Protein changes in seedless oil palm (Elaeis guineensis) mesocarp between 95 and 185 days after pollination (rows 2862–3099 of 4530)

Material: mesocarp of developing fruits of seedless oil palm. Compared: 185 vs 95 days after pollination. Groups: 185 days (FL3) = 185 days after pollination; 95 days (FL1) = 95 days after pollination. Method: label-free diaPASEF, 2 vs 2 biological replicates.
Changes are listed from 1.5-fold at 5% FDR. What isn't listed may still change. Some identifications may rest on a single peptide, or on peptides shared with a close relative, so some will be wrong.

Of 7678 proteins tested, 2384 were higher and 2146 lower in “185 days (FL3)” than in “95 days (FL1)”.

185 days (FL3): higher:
* ncbi_105039054, XP_010913334.1 calmodulin-binding receptor-like cytoplasmic kinase 3 | 2.2x, q=0.03
* ncbi_105046115, XP_010922923.1 ADP-ribosylation factor 2 isoform X1 | 2.2x, q=0.0005
* ncbi_105052538, XP_010931678.1 glyoxysomal fatty acid beta-oxidation multifunctional protein MFP-a | 2.2x, q=0.002
* ncbi_105055187, XP_010935238.1 WD repeat-containing protein DWA2 | 2.2x, q=0.01
* ncbi_105034737, XP_010908301.1 uncharacterized protein LOC105034737 | 2.2x, q=0.005
* ncbi_105054657, XP_010934531.1 uncharacterized protein LOC105054657 | 2.2x, q=0.005
* ncbi_12079473, YP_006073112.1 ribulose bisophosphate carboxylase | 2.2x, q=0.0003
* ncbi_105034922, XP_010908558.2 adenosylhomocysteinase | 2.2x, q=0.0003
* ncbi_105051149, XP_010929760.1 alpha-soluble NSF attachment protein | 2.2x, q=0.0004
* ncbi_105058757, XP_010940092.1 isoflavone reductase-like protein | 2.2x, q=0.0003
* ncbi_105056784, XP_010937394.1 phospho-2-dehydro-3-deoxyheptonate aldolase 1, chloroplastic | 2.2x, q=0.003
* ncbi_105043965, XP_010920023.1 phosphomevalonate kinase, peroxisomal | 2.2x, q=0.004
* ncbi_105037304, XP_010911289.1 probable flavin-containing monooxygenase 1 | 2.2x, q=0.002
* ncbi_105059736, XP_010941452.1 glutamate--tRNA ligase, cytoplasmic | 2.2x, q=0.001
* ncbi_105061553, XP_010943943.1 4-coumarate--CoA ligase-like 4 | 2.2x, q=0.05
* ncbi_105059073, XP_010940537.1 uncharacterized protein LOC105059073 | 2.2x, q=0.002
* ncbi_105040160, XP_010914866.1 2-alkenal reductase (NADP(+)-dependent) isoform X1 | 2.2x, q=0.005
* ncbi_105060908, XP_010943077.1 NF-kappa-B-activating protein | 2.2x, q=0.01
* ncbi_105033710, XP_010906948.1 developmentally-regulated G-protein 2 | 2.2x, q=0.002
* ncbi_105041844, XP_010917194.2 uncharacterized protein LOC105041844 isoform X2 | 2.2x, q=0.03
* ncbi_105059138, XP_010940660.1 carbamoyl-phosphate synthase small chain, chloroplastic isoform X1 | 2.2x, q=0.002
* ncbi_105053594, XP_010933128.1 ubiquitin-conjugating enzyme E2 4 | 2.2x, q=0.002
* ncbi_105060308, XP_010942275.1 serine/threonine-protein phosphatase 2A 65 kDa regulatory subunit A beta isoform | 2.2x, q=0.002
* ncbi_105056285, XP_010936730.2 1-deoxy-D-xylulose 5-phosphate reductoisomerase, chloroplastic | 2.2x, q=0.007
* ncbi_105034736, XP_029118196.1 probable phosphoribosylformylglycinamidine synthase, chloroplastic/mitochondrial | 2.2x, q=0.001
* ncbi_105053516, XP_010933014.1 syntaxin-22 | 2.2x, q=0.003
* ncbi_105034312, XP_010907715.1 exocyst complex component SEC3A isoform X1 | 2.2x, q=0.003
* ncbi_105046013, XP_010922789.1 26S proteasome regulatory subunit 6B homolog | 2.2x, q=0.0006
* ncbi_105059559, XP_010941189.1 ras-related protein RABH1b isoform X1 | 2.2x, q=0.0009
* ncbi_105055015, XP_010935003.1 AP-2 complex subunit mu isoform X1 | 2.2x, q=0.003
* ncbi_105057593, XP_010938544.1 protein transport protein SEC31 homolog B | 2.2x, q=0.003
* ncbi_105033553, XP_010906719.1 uncharacterized protein LOC105033553 | 2.2x, q=0.003
* ncbi_105047108, XP_010924219.1 HD domain-containing protein 2 isoform X1 | 2.2x, q=0.002
* ncbi_105050165, XP_010928377.1 protein TIC 21, chloroplastic isoform X1 | 2.2x, q=0.009
* ncbi_105044982, XP_010921408.1 uncharacterized protein LOC105044982 | 2.2x, q=0.002
* ncbi_105047556, XP_010924826.1 COP1-interactive protein 1 | 2.2x, q=0.004
* ncbi_105031958, XP_010904563.1 ras-related protein RHN1 isoform X1 | 2.2x, q=0.0005
* ncbi_105046096, XP_010922894.1 probable arabinosyltransferase ARAD1 | 2.2x, q=0.002
* ncbi_105032029, XP_010904662.1 uncharacterized oxidoreductase At1g06690, chloroplastic isoform X1 | 2.2x, q=0.0003
* ncbi_105058401, XP_010939627.1 endoplasmic reticulum-Golgi intermediate compartment protein 3 | 2.2x, q=0.0008
* ncbi_105033775, XP_010906993.1 nicotinamide adenine dinucleotide transporter 2, mitochondrial isoform X1 | 2.2x, q=0.04
* ncbi_105042051, XP_010917459.1 uncharacterized protein LOC105042051 | 2.2x, q=0.02
* ncbi_105042806, XP_010918433.1 bifunctional epoxide hydrolase 2 | 2.2x, q=0.003
* ncbi_105044377, XP_010920555.1 golgin candidate 5 isoform X1 | 2.2x, q=0.004
* ncbi_105042770, XP_010918390.1 heat shock cognate 70 kDa protein 2 | 2.2x, q=0.003
* ncbi_105060043, XP_010941928.1 protein DA1-related 1 isoform X1 | 2.2x, q=0.006
* ncbi_105056597 | 2.2x, q=0.001
* ncbi_105055128, XP_010935159.1 probable 26S proteasome non-ATPase regulatory subunit 3 | 2.2x, q=0.02
* ncbi_105035168, XP_010908919.1 probable sodium/metabolite cotransporter BASS5, chloroplastic | 2.2x, q=0.003
* ncbi_105060457, XP_010942477.1 exocyst complex component SEC8 isoform X1 | 2.2x, q=0.003
* ncbi_105034351, XP_010907781.1 proline--tRNA ligase, chloroplastic/mitochondrial isoform X1 | 2.2x, q=0.002
* ncbi_105034921, XP_010908557.3 serine hydroxymethyltransferase 4 | 2.2x, q=0.001
* ncbi_105051594, XP_010930425.1 ras-related protein RABA2a | 2.2x, q=0.003
* ncbi_105038802, XP_010913007.1 acetolactate synthase 1, chloroplastic | 2.2x, q=0.002
* ncbi_105046308, XP_010923171.1 laccase-24 | 2.2x, q=0.007
* ncbi_105040638, XP_010915560.1 uncharacterized protein LOC105040638 | 2.2x, q=0.003
* ncbi_105057937, XP_010938962.1 mitochondrial outer membrane protein porin 5 | 2.1x, q=0.0003
* ncbi_105048676, XP_010926375.1 probable starch synthase 4, chloroplastic/amyloplastic | 2.1x, q=0.009
* ncbi_105043172, XP_010918921.1 C2 domain-containing protein At1g53590 isoform X1 | 2.1x, q=0.01
* ncbi_105058568, XP_010939833.2 uncharacterized protein LOC105058568 | 2.1x, q=0.01
* ncbi_105034809, XP_029117559.1 uncharacterized protein LOC105034809 isoform X1 | 2.1x, q=0.04
* ncbi_105040242, XP_010914977.1 probable sodium/metabolite cotransporter BASS2, chloroplastic isoform X1 | 2.1x, q=0.02
* ncbi_105060830, XP_010942975.1 pectin acetylesterase 8 isoform X1 | 2.1x, q=0.002
* ncbi_105059376, XP_010940955.1 uncharacterized protein LOC105059376 | 2.1x, q=0.006
* ncbi_105056670, XP_019710176.1 disease resistance protein RPM1 isoform X1 | 2.1x, q=0.02
* ncbi_105035271, XP_010909089.1 protein CLP1 homolog | 2.1x, q=0.004
* ncbi_105045365, XP_010921927.1 chaperone protein dnaJ 15 | 2.1x, q=0.001
* ncbi_105054141, XP_010933883.1 protein COFACTOR ASSEMBLY OF COMPLEX C SUBUNIT B CCB2, chloroplastic isoform X1 | 2.1x, q=0.002
* ncbi_105040575, XP_010915459.1 citrate synthase, glyoxysomal | 2.1x, q=0.001
* ncbi_105050384, XP_010928676.1 plasma membrane ATPase isoform X1 | 2.1x, q=0.0003
* ncbi_109506279, XP_019708399.1 ras-related protein RABC1 isoform X1 | 2.1x, q=0.009
* ncbi_105052693, XP_010931905.1 external alternative NAD(P)H-ubiquinone oxidoreductase B3, mitochondrial isoform X1 | 2.1x, q=0.003
* ncbi_105038943, XP_010913177.1 glycerophosphodiester phosphodiesterase GDPDL3 isoform X1 | 2.1x, q=0.005
* ncbi_105060863, XP_010943016.1 tuliposide A-converting enzyme 2, chloroplastic | 2.1x, q=0.0003
* ncbi_105059638, XP_010941315.1 synaptotagmin-2-like | 2.1x, q=0.006
* ncbi_105043758, XP_010919746.1 uncharacterized protein LOC105043758 isoform X1 | 2.1x, q=0.03
* ncbi_105061136, XP_010943403.1 glycerol-3-phosphate dehydrogenase SDP6, mitochondrial | 2.1x, q=0.005
* ncbi_105054904, XP_010934838.1 uncharacterized protein LOC105054904 | 2.1x, q=0.008
* ncbi_105032117, XP_010904772.1 CASP-like protein 1D1 | 2.1x, q=0.003
* ncbi_105059758, XP_010941487.1 ATP-citrate synthase alpha chain protein 3 | 2.1x, q=0.0007
* ncbi_105035319, XP_010909152.1 coronatine-insensitive protein homolog 1a | 2.1x, q=0.003
* ncbi_105054983, XP_010934963.1 conserved oligomeric Golgi complex subunit 7 | 2.1x, q=0.009
* ncbi_105061368, XP_010943692.1 NADH--cytochrome b5 reductase 1 | 2.1x, q=0.003
* ncbi_105042474, XP_010918007.1 DEAD-box ATP-dependent RNA helicase 38 | 2.1x, q=0.005
* ncbi_105051073, XP_010929654.1 coiled-coil domain-containing protein SCD2 isoform X1 | 2.1x, q=0.01
* ncbi_105057684, XP_010938673.1 uncharacterized protein LOC105057684 | 2.1x, q=0.005
* ncbi_105061326, XP_010943636.1 uncharacterized protein LOC105061326 | 2.1x, q=0.007
* ncbi_105031985, XP_019701697.2 putative clathrin assembly protein At5g35200 | 2.1x, q=0.005
* ncbi_105032145, XP_010904809.1 acyl-CoA-binding domain-containing protein 6 isoform X1 | 2.1x, q=0.001
* ncbi_105044066, XP_010920160.1 acyl-CoA-binding domain-containing protein 5 isoform X1 | 2.1x, q=0.003
* ncbi_109506510, XP_019709934.1 probable beta-D-xylosidase 7 | 2.1x, q=0.003
* ncbi_105041676, XP_010916966.1 4-alpha-glucanotransferase DPE1, chloroplastic/amyloplastic isoform X1 | 2.1x, q=0.004
* ncbi_105034030, XP_010907355.1 protein ACCUMULATION AND REPLICATION OF CHLOROPLASTS 6, chloroplastic isoform X1 | 2.1x, q=0.001
* ncbi_105041987, XP_010917378.1 alanine aminotransferase 2 isoform X1 | 2.1x, q=0.004
* ncbi_105035090, XP_010908801.1 signal recognition particle receptor subunit alpha | 2.1x, q=0.007
* ncbi_105044707, XP_010920995.1 importin subunit beta-1 | 2.1x, q=0.01
* ncbi_105041072, XP_010916167.1 protein CASP | 2.1x, q=0.003
* ncbi_105039121, XP_010913434.1 actin-related protein 2/3 complex subunit 2A | 2.1x, q=0.01
* ncbi_105047487, XP_010924724.1 ras-related protein RIC2 | 2.1x, q=0.004
* ncbi_105058812, XP_010940167.1 anthranilate phosphoribosyltransferase, chloroplastic isoform X1 | 2.1x, q=0.004
* ncbi_105058098, XP_010939192.1 uncharacterized protein LOC105058098 | 2.1x, q=0.009
* ncbi_105044276, XP_010920396.2 chorismate synthase 2, chloroplastic | 2.1x, q=0.005
* ncbi_105059156, XP_010940680.1 monothiol glutaredoxin-S10 isoform X1 | 2.1x, q=0.009
* ncbi_105060565, XP_010942636.1 vacuolar protein-sorting-associated protein 11 homolog | 2.1x, q=0.004
* ncbi_105044835, XP_029120341.1 uncharacterized membrane protein YHL071W isoform X1 | 2.1x, q=0.03
* ncbi_105039973, XP_010914623.1 probable pre-mRNA-splicing factor ATP-dependent RNA helicase DEAH2 | 2.1x, q=0.02
* ncbi_105044901, XP_010921286.1 protein NCA1 | 2.1x, q=0.009
* ncbi_105058901, XP_029116090.1 ras-related protein RHN1 isoform X1 | 2.1x, q=0.02
* ncbi_105034517, XP_019702572.1 exportin-7 | 2.1x, q=0.004
* ncbi_105034722, XP_010908280.1 brefeldin A-inhibited guanine nucleotide-exchange protein 2 | 2.1x, q=0.001
* ncbi_105033753, XP_010906963.1 probable calcium-binding protein CML48 | 2.1x, q=0.001
* ncbi_105049398, XP_010927324.1 uncharacterized protein LOC105049398 | 2.1x, q=0.02
* ncbi_105039607, XP_010914117.1 uncharacterized protein LOC105039607 | 2.1x, q=0.004
* ncbi_105050114, XP_010928300.1 pyrophosphate-energized vacuolar membrane proton pump | 2.1x, q=0.006
* ncbi_105041675, XP_010916969.1 reticulon-like protein B3 | 2.1x, q=0.001
* ncbi_105060309, XP_010942276.1 nudix hydrolase 2 isoform X1 | 2.1x, q=0.004
* ncbi_105043939, XP_010911191.1 TSET complex member tstD | 2.1x, q=0.004
* ncbi_105044437, XP_010920630.1 inner membrane protein PPF-1, chloroplastic | 2.1x, q=0.01
* ncbi_105034420, XP_010907875.1 phosphoglycerate mutase-like protein 4 | 2.1x, q=0.006

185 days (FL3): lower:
* ncbi_105041268, XP_010916458.1 reticulon-like protein B2 | 2.2x, q=0.009
* ncbi_105042537, XP_029119681.1 transcriptional repressor ILP1 | 2.2x, q=0.02
* ncbi_105056777, XP_010937382.1 40S ribosomal protein S6 | 2.2x, q=0.007
* ncbi_105060214, XP_010942124.1 uncharacterized protein LOC105060214 | 2.2x, q=0.01
* ncbi_105034841, XP_010908450.1 salicylic acid-binding protein 2 isoform X1 | 2.2x, q=0.0009
* ncbi_105057402, XP_010938316.1 pseudouridylate synthase 7 homolog | 2.2x, q=0.01
* ncbi_105046043, XP_010922828.1 50S ribosomal protein L17, chloroplastic | 2.2x, q=0.03
* ncbi_105047736, XP_029121163.1 leucine-rich repeat extensin-like protein 4 | 2.2x, q=0.002
* ncbi_105048600, XP_010926248.1 apoptotic chromatin condensation inducer in the nucleus isoform X1 | 2.2x, q=0.004
* ncbi_105059934, XP_010941757.1 nodulin homeobox isoform X1 | 2.2x, q=0.01
* ncbi_105052833, XP_010932084.1 plant UBX domain-containing protein 4 | 2.2x, q=0.0005
* ncbi_105055079, XP_010935092.1 uncharacterized protein LOC105055079 | 2.2x, q=0.002
* ncbi_105056147, XP_010936539.1 alpha-L-fucosidase 2 isoform X1 | 2.2x, q=0.0003
* ncbi_105057955, XP_010938991.1 uncharacterized protein LOC105057955 | 2.2x, q=0.007
* ncbi_105061128, XP_010943392.1 upstream activation factor subunit spp27 | 2.2x, q=0.0007
* ncbi_105039720, XP_010914286.1 uncharacterized protein LOC105039720 | 2.2x, q=0.02
* ncbi_105051393, XP_010930130.1 adenylate kinase 4 | 2.2x, q=0.0003
* ncbi_105040237, XP_010914972.1 profilin-2 | 2.2x, q=0.0005
* ncbi_105058445, XP_010939689.1 40S ribosomal protein S6 | 2.2x, q=0.01
* ncbi_105033545, XP_010906711.1 transcriptional repressor ILP1 | 2.2x, q=0.02
* ncbi_105039105, XP_010913406.1 putative transcription elongation factor SPT5 homolog 1 isoform X1 | 2.2x, q=0.02
* ncbi_105059418, XP_010941007.1 eukaryotic translation initiation factor 4G | 2.2x, q=0.01
* ncbi_105051528, XP_010930319.1 2-dehydro-3-deoxyphosphooctonate aldolase | 2.2x, q=0.0005
* ncbi_105054478, XP_019710987.1 5-formyltetrahydrofolate cyclo-ligase, mitochondrial isoform X1 | 2.2x, q=0.004
* ncbi_105061305, XP_010943617.1 uncharacterized protein LOC105061305 | 2.2x, q=0.001
* ncbi_105059085, XP_019710996.1 sec-independent protein translocase protein TATB, chloroplastic isoform X1 | 2.2x, q=0.003
* ncbi_105039853, XP_010914459.1 60S ribosomal protein L22-2 | 2.2x, q=0.0008
* ncbi_105046447, XP_010923339.2 uncharacterized protein LOC105046447 | 2.2x, q=0.0003
* ncbi_105046838, XP_010923874.1 L-ascorbate oxidase homolog | 2.2x, q=0.002
* ncbi_105052850, XP_010932113.1 ribose-phosphate pyrophosphokinase 4 | 2.2x, q=0.01
* ncbi_105058731, XP_010940056.2 glutamate dehydrogenase 1, mitochondrial isoform X1 | 2.2x, q=0.03
* ncbi_105042231, XP_010917653.1 early nodulin-93 isoform X1 | 2.2x, q=0.005
* ncbi_105049674, XP_029122520.1 universal stress protein PHOS32 isoform X1 | 2.2x, q=0.005
* ncbi_105034165, XP_010907515.1 L-ascorbate peroxidase, cytosolic | 2.2x, q=0.0009
* ncbi_105032325, XP_010905043.1 serine carboxypeptidase II-2 | 2.2x, q=0.003
* ncbi_105054403, XP_010934193.1 ER membrane protein complex subunit 8/9 homolog | 2.2x, q=0.002
* ncbi_105048494, XP_010926113.1 probable inactive receptor kinase At1g48480 | 2.2x, q=0.003
* ncbi_105058479, XP_010939731.1 SNW/SKI-interacting protein A | 2.2x, q=0.007
* ncbi_105050431, XP_010928748.1 glucan endo-1,3-beta-glucosidase 6 | 2.2x, q=0.002
* ncbi_105057065, XP_029123944.1 LOW QUALITY PROTEIN: pre-mRNA-splicing factor SYF1 | 2.2x, q=0.003
* ncbi_105038158, XP_010912171.1 nuclear nucleic acid-binding protein C1D | 2.2x, q=0.01
* ncbi_105057116, XP_010937888.1 ran-binding protein 1 homolog b | 2.2x, q=0.0004
* ncbi_105054802, XP_010934735.1 SNF1-related protein kinase regulatory subunit gamma-1-like | 2.2x, q=0.002
* ncbi_105052522, XP_010931656.1 NADH dehydrogenase [ubiquinone] iron-sulfur protein 5-B isoform X1 | 2.2x, q=0.03
* ncbi_105041258, XP_010916442.1 probable calcium-binding protein CML18 | 2.2x, q=0.0007
* ncbi_105033796, XP_010907017.1 glycerol kinase | 2.2x, q=0.004
* ncbi_105053452, XP_010932906.1 uncharacterized protein LOC105053452 | 2.2x, q=0.002
* ncbi_105045994, XP_010922760.1 LOW QUALITY PROTEIN: ATP-dependent RNA helicase DBP2-like | 2.1x, q=0.04
* ncbi_105039314, XP_010913727.1 GATA transcription factor 17 | 2.1x, q=0.007
* ncbi_105053938, XP_010933585.1 50S ribosomal protein L19-2, chloroplastic | 2.1x, q=0.004
* ncbi_105052600, XP_010931760.1 mediator of RNA polymerase II transcription subunit 21 isoform X1 | 2.1x, q=0.003
* ncbi_105039098, XP_010913399.1 LOW QUALITY PROTEIN: STOREKEEPER protein-like | 2.1x, q=0.001
* ncbi_105053515, XP_010933011.1 SAP-like protein BP-73 isoform X1 | 2.1x, q=0.002
* ncbi_105041754, XP_029119383.1 KH domain-containing protein At4g18375 | 2.1x, q=0.02
* ncbi_105046882, XP_010923930.1 protein LHCP TRANSLOCATION DEFECT | 2.1x, q=0.001
* ncbi_105055359, XP_010935424.1 protein DJ-1 homolog D | 2.1x, q=0.009
* ncbi_105053004, XP_010932304.1 serine/threonine protein phosphatase 2A 57 kDa regulatory subunit B' theta isoform | 2.1x, q=0.006
* ncbi_105049743, XP_010927787.1 probable rRNA-processing protein EBP2 homolog isoform X1 | 2.1x, q=0.006
* ncbi_105055835, XP_010936134.1 pathogenesis-related protein 5 | 2.1x, q=0.01
* ncbi_105039323, XP_010913745.1 uncharacterized protein LOC105039323 | 2.1x, q=0.002
* ncbi_105058325, XP_029124256.1 NAP1-related protein 2 isoform X1 | 2.1x, q=0.003
* ncbi_105053923, XP_010933564.1 expansin-like B1 | 2.1x, q=0.005
* ncbi_105056140, XP_010936526.1 LOW QUALITY PROTEIN: MFP1 attachment factor 1-like | 2.1x, q=0.0007
* ncbi_105041011, XP_010916095.1 peptide methionine sulfoxide reductase B1, chloroplastic isoform X1 | 2.1x, q=0.009
* ncbi_105039555, XP_010914046.2 protein TIC 55, chloroplastic | 2.1x, q=0.005
* ncbi_105039594, XP_010914094.1 eukaryotic translation initiation factor 3 subunit G | 2.1x, q=0.002
* ncbi_105040443, XP_010915267.1 receptor-like serine/threonine-protein kinase ALE2 isoform X1 | 2.1x, q=0.03
* ncbi_105045811, XP_010922516.1 interactor of constitutive active ROPs 3 isoform X1 | 2.1x, q=0.01
* ncbi_105038253, XP_010912299.1 40S ribosomal protein S25 | 2.1x, q=0.002
* ncbi_105032887, XP_010905780.1 ruBisCO large subunit-binding protein subunit beta, chloroplastic isoform X1 | 2.1x, q=0.02
* ncbi_105041074, XP_010916169.1 50S ribosomal protein L15, chloroplastic | 2.1x, q=0.006
* ncbi_105054024, XP_010933699.1 adenine phosphoribosyltransferase 3 | 2.1x, q=0.009
* ncbi_105049893, XP_010927978.1 protein NSP-INTERACTING KINASE 1 isoform X1 | 2.1x, q=0.004
* ncbi_105049096, XP_010926954.1 serine/threonine-protein phosphatase 6 regulatory subunit 3 | 2.1x, q=0.003
* ncbi_105048122, XP_010925628.1 multiprotein-bridging factor 1b | 2.1x, q=0.002
* ncbi_105044383, XP_010920552.1 uncharacterized protein At5g02240 | 2.1x, q=0.0005
* ncbi_105061135, XP_010943402.1 lactoylglutathione lyase | 2.1x, q=0.0003
* ncbi_105044059, XP_029120068.1 26S proteasome non-ATPase regulatory subunit 4 homolog isoform X1 | 2.1x, q=0.0003
* ncbi_105052727, XP_010931954.1 RNA-binding protein Y14A | 2.1x, q=0.003
* ncbi_105044526, XP_010920762.1 uncharacterized protein LOC105044526 | 2.1x, q=0.02
* ncbi_105058859, XP_010940219.1 DNA-binding protein MNB1B | 2.1x, q=0.003
* ncbi_105040694, XP_010915650.1 uncharacterized protein LOC105040694 isoform X1 | 2.1x, q=0.0005
* ncbi_105059611, XP_010941282.1 triosephosphate isomerase, chloroplastic | 2.1x, q=0.0004
* ncbi_105051770, XP_010930670.1 protein disulfide-isomerase | 2.1x, q=0.0003
* ncbi_105057069, XP_010937813.1 40S ribosomal protein S26 | 2.1x, q=0.001
* ncbi_105056980, XP_019710355.1 histone H2B | 2.1x, q=0.002
* ncbi_105037786, XP_010911712.2 beta-galactosidase 6 | 2.1x, q=0.006
* ncbi_105039373, XP_010913816.1 protein LYK5-like | 2.1x, q=0.03
* ncbi_105049098, XP_010926957.1 40S ribosomal protein S12 | 2.1x, q=0.0006
* ncbi_105053212, XP_029122884.1 14-3-3-like protein isoform X1 | 2.1x, q=0.0005
* ncbi_105053932, XP_010933572.1 dol-P-Man:Man(7)GlcNAc(2)-PP-Dol alpha-1,6-mannosyltransferase isoform X1 | 2.1x, q=0.006
* ncbi_105051314, XP_019708176.1 protein RETICULATA-RELATED 1, chloroplastic | 2.1x, q=0.004
* ncbi_105054223, XP_010933997.1 protein EARLY FLOWERING 5 | 2.1x, q=0.003
* ncbi_105046445, XP_010923336.1 uncharacterized protein LOC105046445 | 2.1x, q=0.001
* ncbi_105051698, XP_010930556.1 regulator of nonsense transcripts UPF3 isoform X1 | 2.1x, q=0.05
* ncbi_105040130, XP_010914821.1 nuclear pore complex protein NUP98A isoform X1 | 2.1x, q=0.002
* ncbi_105046837, XP_029121194.1 L-ascorbate oxidase homolog | 2.1x, q=0.001
* ncbi_105045794, XP_010922499.1 probable LRR receptor-like serine/threonine-protein kinase At1g67720 | 2.1x, q=0.03
* ncbi_105052586, XP_010931741.1 universal stress protein PHOS32 | 2.1x, q=0.0008
* ncbi_105041699, XP_010916996.1 probable F-actin-capping protein subunit beta | 2.1x, q=0.003
* ncbi_105034948, XP_029117612.1 acidic leucine-rich nuclear phosphoprotein 32-related protein 1-like | 2.1x, q=0.002
* ncbi_105039995, XP_019703921.2 psbP domain-containing protein 1, chloroplastic isoform X1 | 2.1x, q=0.0006
* ncbi_105052868, XP_010932148.1 cinnamoyl-CoA reductase 1 | 2.1x, q=0.01
* ncbi_105056334, XP_010936798.1 protein decapping 5 | 2.1x, q=0.005
* ncbi_105060645, XP_010942737.1 NADH dehydrogenase [ubiquinone] iron-sulfur protein 6, mitochondrial | 2.1x, q=0.004
* ncbi_105053129, XP_010932478.1 thioredoxin-like 3-1, chloroplastic | 2.1x, q=0.003
* ncbi_105050147, XP_010928349.1 polyadenylate-binding protein 2 isoform X1 | 2.1x, q=0.0008
* ncbi_105060389, XP_010942365.1 uncharacterized protein LOC105060389 isoform X1 | 2.1x, q=0.003
* ncbi_105048401, XP_010925997.1 probable calcium-binding protein CML18 | 2.1x, q=0.005
* ncbi_105038878, XP_010913096.3 heat stress transcription factor A-5 | 2.1x, q=0.02
* ncbi_105034438, XP_010907911.1 DNA ligase 1 | 2.1x, q=0.02
* ncbi_105037858, XP_010911776.2 ubiquitin-conjugating enzyme E2 variant 1C | 2.1x, q=0.02
* ncbi_105045643, XP_010922296.1 uncharacterized protein At2g37660, chloroplastic | 2.1x, q=0.0006
* ncbi_105058138, XP_010939255.1 uncharacterized protein LOC105058138 isoform X1 | 2.1x, q=0.003
* ncbi_105057487 | 2.1x, q=0.02
* ncbi_105047370, XP_010924586.1 TOM1-like protein 9 | 2.1x, q=0.006
* ncbi_105038974, XP_010913223.1 heat shock protein 81-1 | 2.1x, q=0.001
* ncbi_105050806, XP_010929267.1 uncharacterized protein LOC105050806 isoform X1 | 2.1x, q=0.007
* ncbi_105036869, XP_010910894.1 glutathione S-transferase F11 | 2.1x, q=0.003